FMR1-interacting protein NUFIP2 (Nufip2), Mus musculus (entries 1 to 168 of 337)

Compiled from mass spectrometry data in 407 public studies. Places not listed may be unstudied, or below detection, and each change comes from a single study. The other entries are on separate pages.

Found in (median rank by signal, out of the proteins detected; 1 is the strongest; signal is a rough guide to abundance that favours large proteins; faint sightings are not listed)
• muscle stem cells; rank 310 of 6900 (1 study)
• mini-oocytes; rank 320 of 6000 (1 study)
• head; rank 570 of 5800 (1 study)
• B16-F10 cells; rank 720 of 7400 (1 study)
• ML-1 cells; rank 810 of 7000 (1 study)
• E0771 cells; rank 750 of 6000 (1 study)
• spinal cord neural stem cells; rank 780 of 5400 (1 study)
• pancreatic cancer organoids; rank 800 of 5100 (1 study)
• MIN6 cells; rank 1200 of 8300 (1 study)
• Renca cells; rank 420 of 920 (1 study)
• pancreatic cancer cells; rank 1200 of 7100 (1 study)
• gastruloids; rank 1000 of 5000 (1 study)
• embryonic stem cells; rank 1000 of 4900 (26 studies, middle half 880 to 1300)
• dorsal root ganglion; rank 1300 of 7900 (3 studies, 850 to 2600)
• renal proximal tubule cells; rank 700 of 2000 (1 study)
• colon epithelial cells; rank 1300 of 6800 (3 studies, 1100 to 1400)
• blood progenitor cells; rank 1400 of 8300 (1 study)
• B16 cells; rank 1200 of 5600 (1 study)
• KP-1 cells; rank 1000 of 3600 (1 study)
• lung tumor-derived cells; rank 730 of 1800 (1 study)
• podocytes; rank 1500 of 7400 (1 study)
• spermatogonia; rank 1300 of 5900 (2 studies, 650 to 2000)
• pluripotent stem cells; rank 1500 of 7000 (1 study)
• mIMCD-3 cells; rank 1200 of 5100 (2 studies, 1200 to 1300)
• kidney medullary cells; rank 1100 of 4200 (1 study)
• small cell lung cancer cells; rank 1300 of 5700 (1 study)
• CGR8 cells; rank 1400 of 6000 (1 study)
• blastocyst; rank 1200 of 4400 (3 studies, 920 to 1600)
• lung fibroblasts; rank 1600 of 7100 (1 study)
• muscle satellite cells; rank 990 of 2700 (1 study)
• lymph node T cells; rank 1600 of 7000 (1 study)
• Pfa1 cells; rank 1200 of 4100 (1 study)
• morula; rank 1300 of 4300 (2 studies)
• late 2-cell embryo; rank 1400 of 5200 (2 studies, 1200 to 1700)
• pre-B cells; rank 1100 of 3100 (1 study)
• MutuDC cells; rank 1600 of 6400 (1 study)
• MH22a cells; rank 1600 of 6300 (1 study)
• LM3 cells; rank 1600 of 5800 (1 study)
• 8-cell embryo; rank 1300 of 3900 (2 studies, 1200 to 1500)
• NIH-3T3 cells; rank 1500 of 4900 (7 studies, 960 to 2100)
• neuroblastoma tumor; rank 2000 of 8200 (2 studies, 480 to 3400)
• tenocytes; rank 1700 of 6200 (1 study)
• LLC cells; rank 1600 of 5500 (1 study)
• CD8+ T cells; rank 1800 of 6800 (11 studies, middle half 1700 to 2800)
• lung adenocarcinoma cells; rank 1700 of 5500 (1 study)
• MEF cells; rank 1700 of 5100 (1 study)
• kidney abscess (Mus musculus with Staphylococcus aureus); rank 1100 of 2100 (1 study)
• J774A.1 cells; rank 1800 of 5900 (1 study)
• MPC3 cells; rank 1200 of 2500 (1 study)
• mammary tumor cells; rank 1200 of 2700 (1 study)
• fibroblasts; rank 1900 of 6400 (2 studies, 1700 to 2000)
• posterior presomitic mesoderm; rank 2000 of 7400 (1 study)
• 4-cell embryo; rank 1400 of 3600 (2 studies, 1200 to 1700)
• colon epithelium (Mus musculus with Citrobacter rodentium); rank 1900 of 6300 (1 study)
• embryo; rank 1800 of 5400 (2 studies, 480 to 3000)
• BMA3.1A7 cells; rank 1800 of 5500 (1 study)
• primary myoblasts; rank 1700 of 5000 (2 studies, 1300 to 2100)
• late 1-cell embryo; rank 1800 of 5200 (2 studies, 1700 to 1900)
• BV-2 cells; rank 2000 of 6200 (3 studies, 1400 to 3200)
• hepatoma cells; rank 2300 of 8600 (1 study)
• embryonic fibroblasts; rank 1900 of 5500 (23 studies, middle half 1400 to 2100)
• Hepa 1-6 cells; rank 2000 of 6100 (2 studies, 1800 to 2200)
• cortical neurons; rank 1900 of 5500 (5 studies, 930 to 3500)
• anterior presomitic mesoderm; rank 2200 of 7500 (1 study)
• cytotoxic T cells; rank 2100 of 6600 (5 studies, 1400 to 3200)
• NCU10K cells; rank 1600 of 3600 (1 study)
• Neuro-2a cells; rank 2200 of 6900 (3 studies, 1000 to 3100)
• B cells; rank 2300 of 7500 (1 study)
• Pfa1 embryonic fibroblasts; rank 1200 of 1900 (1 study)
• preCFU-E bone marrow progenitors; rank 1800 of 4400 (1 study)
• somites; rank 2400 of 7500 (1 study)
• 3T3-L1 adipocytes; rank 1500 of 3000 (1 study)
• osteoclasts; rank 1600 of 3400 (1 study)
• immortalized bone marrow-derived macrophages; rank 1800 of 4400 (5 studies, 1100 to 2300)
• Th2 cells; rank 2400 of 7200 (2 studies, 2300 to 2400)
• MII oocytes; rank 2000 of 5200 (2 studies, 1800 to 2300)
• skin fibroblasts; rank 2100 of 5400 (1 study)
• retinal progenitor cells; rank 2000 of 4700 (1 study)
• abscess interface (Mus musculus with Staphylococcus aureus); rank 1300 of 2200 (1 study)
• right ventricle; rank 2000 of 5100 (1 study)
• Paneth cells (Mus musculus with Salmonella enterica); rank 1900 of 4600 (1 study)
• embryo head; rank 2500 of 7400 (1 study)
• KPK cells; rank 1800 of 3700 (1 study)
• round spermatids; rank 2400 of 7000 (1 study)
• primary hepatocytes; rank 2100 of 4900 (2 studies, 1500 to 2600)
• Ba/F3 cells; rank 2100 of 4900 (3 studies, 1900 to 2100)
• cortical neurons (Mus musculus with West Nile virus); rank 2100 of 4800 (1 study)
• Paneth cells; rank 2000 of 4600 (1 study)
• neural stem cells; rank 1900 of 4000 (3 studies, 1200 to 2700)
• natural killer cells; rank 2000 of 4600 (1 study)
• spermatocytes; rank 2500 of 7000 (1 study)
• intestine; rank 2700 of 7600 (3 studies, 1900 to 4000)
• RAW264.7 cells; rank 2200 of 5100 (4 studies, 1500 to 3200)
• IMG microglial cells; rank 2700 of 7700 (2 studies, 2300 to 3100)
• cortical astrocytes; rank 2500 of 6500 (1 study)
• CLU177 cells; rank 2000 of 4100 (1 study)
• paw skin; rank 2600 of 6900 (2 studies, 880 to 4300)
• bone marrow inflammatory monocytes; rank 2600 of 6700 (1 study)
• nucleus pulposus; rank 2000 of 4300 (1 study)
• NSC-34 cells; rank 2500 of 6300 (1 study)
• liver sinusoidal endothelial cells; rank 2500 of 6500 (1 study)
• left atrium; rank 2300 of 5500 (1 study)
• hepatocytes; rank 2600 of 6600 (3 studies, 840 to 2800)
• pancreatic epithelial cells; rank 2300 of 5400 (1 study)
• AML cells; rank 2400 of 5600 (1 study)
• mast cells; rank 2700 of 6600 (1 study)
• preMegE bone marrow progenitors; rank 2100 of 4200 (1 study)
• glomeruli; rank 3200 of 9700 (1 study)
• pancreas; rank 2800 of 7400 (2 studies, 2600 to 3100)
• bone marrow-derived macrophages; rank 2600 of 6200 (7 studies, 1300 to 3900)
• neocortex; rank 2400 of 5100 (1 study)
• N9 microglia; rank 2600 of 6300 (1 study)
• heart; rank 2200 of 4400 (8 studies, middle half 1900 to 3300)
• pericytes; rank 2400 of 5000 (1 study)
• C2C12 cells; rank 2600 of 6100 (2 studies, 2000 to 3300)
• GT1-7 cells; rank 2200 of 4200 (1 study)
• T cells; rank 2800 of 6800 (2 studies, 2200 to 3400)
• sublingual gland; rank 2100 of 3900 (1 study)
• astrocytes; rank 2700 of 6200 (1 study)
• macrophages; rank 2600 of 5500 (2 studies, 2200 to 2900)
• forebrain excitatory neurons; rank 2400 of 4700 (1 study)
• small intestine; rank 2500 of 5200 (1 study)
• cerebellum; rank 2800 of 6600 (5 studies, 1900 to 4600)
• lineage-negative bone marrow cells; rank 2200 of 4000 (1 study)
• bEnd.3 cells; rank 2500 of 5300 (2 studies, 1600 to 3500)
• iKras PDAC cells; rank 2500 of 5100 (1 study)
• AML12 cells; rank 2200 of 4100 (3 studies, 2100 to 2400)
• spleen; rank 3200 of 8100 (4 studies, 3100 to 3600)
• intestinal crypts; rank 2300 of 4100 (1 study)
• full-grown oocytes; rank 2400 of 4200 (1 study)
• skeletal muscle; rank 3200 of 7500 (2 studies, 2800 to 3600)
• cancer-associated fibroblasts; rank 2700 of 5500 (1 study)
• testis; rank 3300 of 7800 (4 studies, 2100 to 4600)
• cultured microglia; rank 3100 of 7000 (1 study)
• spinal cord; rank 3100 of 6900 (1 study)
• Th17 cells; rank 2900 of 6000 (1 study)
• granulosa cells; rank 2100 of 3200 (1 study)
• retina; rank 2900 of 6100 (5 studies, 2000 to 3200)
• hippocampus; rank 3000 of 6600 (6 studies, 1600 to 3900)
• intestinal organoids; rank 2800 of 5300 (2 studies, 2400 to 3200)
• epididymal white adipose tissue; rank 2600 of 4800 (1 study)
• prefrontal cortex; rank 2800 of 5600 (4 studies, 2400 to 3200)
• immortalized macrophages; rank 2700 of 4900 (1 study)
• leukemia stem cells; rank 3000 of 6100 (2 studies, 1900 to 4000)
• activated B cells; rank 3400 of 7800 (2 studies, 2500 to 4200)
• calvarial osteoblasts; rank 2700 of 4800 (1 study)
• Hoxb8 progenitor cells; rank 2600 of 4800 (1 study)
• lens; rank 2200 of 3200 (1 study)
• CD4+ T cells; rank 3300 of 7100 (5 studies, 390 to 3600)
• naive CD4+ T cells; rank 2500 of 4200 (2 studies)
• striatum; rank 3200 of 6500 (5 studies, 2500 to 5300)
• diaphragm; rank 3100 of 6100 (1 study)
• bone marrow pro/pre-B cells; rank 2500 of 4200 (1 study)
• liver; rank 3000 of 5700 (45 studies, middle half 2300 to 3600)
• lung tumor; rank 2800 of 5000 (2 studies, 2200 to 3400)
• peritoneal exudate cells; rank 2800 of 4700 (1 study)
• submandibular gland; rank 2500 of 3900 (1 study)
• pancreatic islets; rank 3700 of 8400 (3 studies, 2400 to 5200)
• forebrain; rank 3600 of 7600 (1 study)
• reprogrammed hepatocytes; rank 2600 of 3800 (1 study)
• brain; rank 3400 of 6900 (13 studies, middle half 3200 to 4000)
• peritoneal macrophages; rank 3400 of 6800 (1 study)
• hematopoietic progenitor cells; rank 3400 of 6600 (1 study)
• glomerulus; rank 3300 of 6300 (3 studies, 3300 to 3400)
• neural retina; rank 3300 of 6200 (2 studies, 3000 to 3600)
• Hoxb8-derived macrophages; rank 3000 of 5100 (2 studies, 2800 to 3200)
• right atrium; rank 3100 of 5500 (2 studies, 2500 to 3800)
• cerebral cortex; rank 3500 of 6900 (6 studies, 2100 to 4900)